TLR2 – Toll-like receptor 2 in Homo sapiens [O60603]

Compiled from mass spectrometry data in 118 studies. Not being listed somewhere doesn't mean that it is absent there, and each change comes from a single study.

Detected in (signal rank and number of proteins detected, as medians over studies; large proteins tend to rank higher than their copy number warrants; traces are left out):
circulating osteoprogenitor cells  #100 of 2900 (1 study)
iPSC-derived macrophages  #510 of 7200 (2 studies, 500 to 520)
monocytes (Homo sapiens with Zika virus)  #610 of 2800 (1 study)
breast milk  #270 of 460 (1 study)
monocytes  #840 of 2900 (4 studies, 550 to 1400)
pleura  #1200 of 5500 (1 study)
intermediate monocytes  #1100 of 4100 (1 study)
blood neutrophils  #1100 of 3900 (8 studies, middle half 1000 to 1200)
neutrophils  #1100 of 3100 (4 studies, 880 to 2100)
germinal vesicle oocytes  #1600 of 6000 (1 study)
THP-1 macrophages (Homo sapiens with Vaccinia virus)  #1800 of 7200 (1 study)
AML blasts  #1600 of 5800 (2 studies, 1500 to 1700)
monocyte-derived macrophages  #1700 of 5800 (5 studies, 1200 to 4000)
2-cell embryo  #1800 of 6100 (1 study)
tear fluid  #1100 of 2400 (3 studies, 560 to 1300)
Mono-Mac-6 cells  #1900 of 6000 (1 study)
iPSC-derived microglia  #2000 of 6500 (3 studies, 1700 to 2100)
macrophages  #1500 of 3600 (2 studies, 1400 to 1600)
blastocyst  #1900 of 5800 (1 study)
MM6 cells  #2000 of 5900 (1 study)
peripheral blood leukemia cells  #2000 of 5600 (3 studies, 1700 to 2100)
peripheral blood AML blasts  #2000 of 5500 (1 study)
MV4-11 cells  #2300 of 6300 (6 studies, 580 to 4300)
bile  #1300 of 2000 (2 studies, 1200 to 1400)
peripheral blood mononuclear cells  #2300 of 6300 (3 studies, 1700 to 3300)
EOL-1 cells  #2300 of 5900 (1 study)
OCI-AML2 cells  #2200 of 5200 (2 studies, 2000 to 2300)
THP-1 macrophages  #2200 of 5200 (6 studies, 1600 to 2800)
kidney  #1600 of 2900 (1 study)
AML cells  #2500 of 6300 (2 studies, 2100 to 2900)
sputum  #1600 of 2600 (1 study)
microglia  #2800 of 7200 (1 study)
pancreatic tumor  #3100 of 7600 (1 study)
MDA-MB-231 cells  #3400 of 9300 (2 studies, 500 to 6400)
head and neck squamous cell carcinoma tumor  #3500 of 9200 (1 study)
ML-2 cells  #2800 of 5800 (1 study)
OCI-AML3 cells  #2600 of 4300 (3 studies, 800 to 2600)
THP-1 cells  #3100 of 6000 (9 studies, middle half 2300 to 3300)
Kasumi-1 cells  #2900 of 5200 (2 studies, 1800 to 3900)
synovial membrane  #3300 of 7000 (1 study)
CuFi-5 cells  #2400 of 3700 (1 study)
SKM-1 cells  #3300 of 6000 (1 study)
acute myeloid leukemia cells  #2800 of 4300 (1 study)
carotid atherosclerotic plaque  #2900 of 4400 (1 study)
bronchoalveolar lavage fluid  #3000 of 4600 (1 study)
bone marrow plasma cells  #3500 of 5900 (1 study)
CD34+ hematopoietic stem/progenitor cells  #3800 of 7000 (1 study)
proximal tubular epithelial cells  #3700 of 6400 (1 study)
lung  #4600 of 9800 (2 studies, 4200 to 5000)
lung tumor  #4300 of 6800 (2 studies, 3900 to 4600)
leukemic stem/progenitor cells  #4600 of 7800 (1 study)
MOLM-13 cells  #4600 of 7600 (2 studies, 3500 to 5800)
thoracic aorta  #4500 of 6800 (1 study)
KYSE-270 cells  #5000 of 8300 (1 study)
LM2 cells  #4800 of 7400 (1 study)
mobilized peripheral blood CD34+ cells  #5500 of 8300 (1 study)
SU.86.86 cells  #5400 of 7900 (1 study)
kidney tubular epithelial cells  #5900 of 9200 (1 study)

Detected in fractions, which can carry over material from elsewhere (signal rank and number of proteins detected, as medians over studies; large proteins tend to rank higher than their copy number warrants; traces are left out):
monocytes, cell surface  #13 of 500 (1 study)
CD14+ monocytes, cell surface  #20 of 500 (1 study)
THP-1 cells, cell surface  #33 of 540 (1 study)
milk, extracellular vesicles  #42 of 140 (1 study)
MOLM-14 cells, extracellular vesicles  #730 of 2800 (1 study)
nasal epithelial cells, mucus  #930 of 4000 (1 study)
N/TERT keratinocytes, cell surface  #800 of 2800 (1 study)
bronchial epithelial cells, mucus  #960 of 4000 (1 study)

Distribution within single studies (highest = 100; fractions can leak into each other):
HCC1187 cells 100, HCC1569 cells 62, HCC1937 cells 32, HCC70 cells 30, down to SK-BR-3 cells 18
HCC1937 cells 100, MDA-MB-231 cells 94, HCC2157 cells 56, HCC1599 cells 45, down to MDA-MB-468 cells 24
Kupffer cells 100
MM1 cells 100, Mono-Mac-6 cells 72, MM6 cells 62, EOL-1 cells 50, down to NB4 cells 1
fractions of MDA-MB-231 cells: small extracellular vesicles 100, motile vesicles 76, blebbisomes 48, large extracellular vesicles 40

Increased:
nsp15 H235A EndoU mutant vs wild-type SARS-CoV-2 (72 h) [human stem cell-derived lung alveolar type II epithelial cells]: 2.7× (n=3)
nsp15 K290A EndoU mutant vs wild-type SARS-CoV-2 (72 h) [human stem cell-derived lung alveolar type II epithelial cells]: 3.5× (n=3)
term vs second trimester gestation [extracellular vesicles isolated from human amniotic fluid]: 3.4× (n=6)
Q-VD-OPh vs DMSO vehicle [normal human epidermal keratinocytes cultured from neonatal foreskin]: quantified only in Q-VD-OPh (n=3)
activation for 18 h vs unstimulated [human Jurkat T cells]: quantified only in 18 h (n=3)
co-culture with MDA-MB-231 cells (24 h, Transwell) vs culture alone [human MCF7 breast cancer cells]: 1.3× (n=3)
M1 polarization (LPS + IFN-gamma) vs M2 polarization (IL-4 + IL-13) [in vitro polarized macrophages derived from blood monocytes of healthy donors]: 3.2× (n=3)
HPV8 E7 expression vs empty vector [human N/TERT keratinocytes grown on fibronectin-coated dishes for 96 h]: 5× (n=6)
DOT1L inhibitor plus EZH2 inhibitor vs DMSO [human OCI-Ly8 diffuse large B cell lymphoma cells]: 1.7× (n=4)
differentiation for 10 days vs undifferentiated, wild type [human SH-SY5Y neuroblastoma cells]: 1.6× (n=3)
chloroquine vs untreated [small extracellular vesicles from human triple-negative breast cancer cells]: 1.4× (n=3)
prostratin vs untreated [human U1 promonocytic cells latently infected with HIV-1]: 1.7× (n=3)
prostratin vs untreated [human U937 promonocytic cells]: 1.4× (n=3)

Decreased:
doxycycline-induced EWSR1-FLI1 knockdown vs untreated [human CHLA-10 Ewing sarcoma cells with doxycycline-inducible EWSR1-FLI1 shRNA]: 1.5× (n=3)
hepatocellular carcinoma vs intrahepatic cholangiocarcinoma on normal liver [fresh-frozen tumour tissue from patients with liver or bile duct cancers]: 6× (n=6)
large cell neuroendocrine carcinoma vs adenocarcinoma [early-stage non-small cell lung cancer tumours]: 1.4× (n=10)
M1 macrophages vs monocytes [monocyte-derived myeloid cells from healthy human blood donors vs monocytes from healthy human blood donors]: 22× (n=3)
M2 macrophages vs monocytes [monocyte-derived myeloid cells from healthy human blood donors vs monocytes from healthy human blood donors]: 44× (n=3)
M2a vs M1 polarization, both in 2D culture [human macrophages cultured on type I collagen]: 10× (n=2)
co-culture with neural progenitor cells vs spheroids alone [human MCF-7 breast cancer cells FACS-sorted from 3D spheroids]: 2.7× (n=4)
CAF-induced MDSC vs immature dendritic cells [monocyte-derived myeloid cells from healthy human blood donors]: 2× (n=3)
postoperative leakage vs no leakage, day 3 after surgery [postoperative abdominal drain fluid from patients after pancreatic surgery]: 2.3× (n=14)
Semliki Forest virus infection vs mock [human THP-1 cells]: 1.7× (n=4)

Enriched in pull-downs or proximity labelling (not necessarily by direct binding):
nanoparticle set B enrichment vs no nanoparticles [human cerebrospinal fluid peptides in the flow-through of mixed-mode anion exchange glycopeptide enrichment]: quantified only in Nanoparticle B (n=2)

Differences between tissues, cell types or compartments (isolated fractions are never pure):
immune-enriched vs tumor-enriched cellular neighborhood [archival FFPE triple-negative breast cancer tissue, laser-microdissected cellular neighborhoods]: 6.5× higher (n=4)
low-density vs normal-density neutrophils, both after surgery [Homo sapiens]: 4.6× lower (n=4)
monocytes vs CD8+ T cells [Homo sapiens]: quantified only in Monocytes (n=4)